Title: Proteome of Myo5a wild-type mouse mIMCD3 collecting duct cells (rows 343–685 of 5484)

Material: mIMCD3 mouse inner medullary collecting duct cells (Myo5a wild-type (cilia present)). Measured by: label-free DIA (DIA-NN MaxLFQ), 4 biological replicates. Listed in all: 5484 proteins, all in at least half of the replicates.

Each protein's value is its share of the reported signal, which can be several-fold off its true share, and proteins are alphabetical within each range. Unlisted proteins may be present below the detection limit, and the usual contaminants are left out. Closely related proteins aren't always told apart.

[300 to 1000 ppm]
Aars1; Acaa1a; Acads; Acly; Acot13; Actn1; Actn4; Actr1a; Actr3; Ahcyl1; Aimp1; Ak3; Anp32e; Ap2b1; Apex1; Api5; Arcn1; Arf2; Arpc5l; Atox1; Atp5f1c; Bcam; Bclaf1; Btf3; Capg.
Capzb; Cat; Cbr1; Cbx5; Ccar1; Celf1; Cfl2; Chchd3; Clta; Cnn3; Col18a1; Colgalt1; Copg2; Coro1b; Cox5b; Cox6b1; Cpsf6; Csnk2a1; Csnk2b; Cstb; Cyb5r3; Dbn1; Dctn2; Ddb1; Ddx17.
Ddx39b; Ddx3x; Ddx6; Dhx15; Dlst; Dynll1; Eci1; Eftud2; Eif2b2; Eif2s1; Eif3a; Eif3b; Eif3c; Eif3e; Eif3i; Eif3l; Eif4g1; Eif4h; Eloc; Erp29; Etfa; Fabp5; Fasn; Flnc; G3bp1.
Galk1; Gart; Gcat; Gdi2; Gemin5; Get3; Gfm1; Gls; Gng12; Got1; Gsn; Gsr; Gtf2i; H3c1/H3c2; Hadh; Hdac1; Hdgf; Hmgb2; Hnrnpa0; Hnrnpul2; Hsd17b4; Hspa4; Hsph1; Iars1; Idh3a.
Ilf2; Impa1; Lap3; Lgals3; Lonp1; Lsm3; Lsm7; Mapk1; Marcks; Mcm5; Mix23; Mtap; Mtco2; Mthfd1; Mthfd1l; Mybbp1a; Myef2; Myo1c; Naca; Nipsnap1; Npm3; Nudt21; Nutf2; Oat; Opa1.
Otub1; Park7; Pdha1; Pdia4; Pfkl; Ppa1; Ppid; Ppp1ca; Ppp2cb; Psma2; Psma3; Psma4; Psma7; Psmb4; Psmc4; Psmc5; Psmd1; Psmd13; Psmd14; Psme3; Pspc1; Psph; Ptma; Pttg1ip; Pycr2.
Rab5c; Rab6a; Rab7a; Rac1; Raly; Rars1; Rbbp4; Rbm39; Rbmxl1; Rcc2; Rfc4; Rhoa; Rnh1; Rpl13a; Rpl23a; Rpl24; Rpl26; Rpl29; Rpl37; Rpl38; Rpl9; Rps27a; Rtcb; Ruvbl1; Sap18.
Sar1a; Serpinb6; Serpinh1; Sf3b3; Sf3b6; Skp1; Slc7a5; Snrpa1; Snrpg; Snx3; Sptan1; Sptbn1; Srm; Srrm1; Srrt; Srsf5; Tars1; Tbca; Tcof1; Tia1; Timm13; Timm8a1; Timm9; Tnpo1; Tubb4b.
Txndc12; Txnl1; U2af2; Uba1; Ube2d3; Ube2l3; Ubl5; Uqcrb; Uqcrc2; Uqcrq; Uso1; Vcl; Vdac2; Ywhah.

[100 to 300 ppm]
Acadm; Acadvl; Actbl2; Actl6a; Adh5; Aldh2; Alyref; Ap1b1; Ap2s1; Asah1; Atp6v1a; Atxn2l; Bag6; Cad; Cand1; Caprin1; Cars1; Cbx3; Cfap36; Chmp4b; Cnpy2; Copb2; Coro1c; Cox6c; Cpsf7; Cstf2; Ctsa; Ctsb.
Cyc1; Ddx21; Dek; Dpysl2; Eif3f; Eif5a; Eps15l1; Esd; Fdps; Fdxr; Gars1; Gns; Grpel1; Gspt1; Hadha; Hadhb; Hars1; Hdlbp; Hspg2; Hyou1; Iars2; Igf2bp2; Immt; Khdrbs1; Lamp1; Larp7; Lima1; Lsm4.
Luc7l2; Mars1; Me2; Mrpl12; Myh10; Myof; Nap1l1; Nars1; Naxe; Ndufs1; Nsf; Nudc; Nup155; Nup93; Oxct1; P4ha1; Pabpn1; Pdhb; Pfn2; Pgd; Pgls; Phf5a; Ppil1; Ppp1cb; Pqbp1; Prmt1; Prpf40a; Psmb2.
Psmb7; Psmc3; Psmd2; Psmd4; Psmd6; Psmd8; Qars1; Rab1a; Rab1b; Raver1; Rfc2; Rida; Rps15; Rps7; Rras; S100a10; Sart3; Scamp3; Sdha; Septin2; Sf3a2; Sf3a3; Sf3b1; Sgta; Smarcc1; Snrnp200; Sod2; Sri.
Srsf9; Stoml2; Suclg2; Supt16h; Tmed10; Tmod3; Tmsb10; Tp53; Tubb6; Txnrd1; Ube2i; Ube2m; Uchl5; Upf1; Vamp8; Vars1; Xpo1.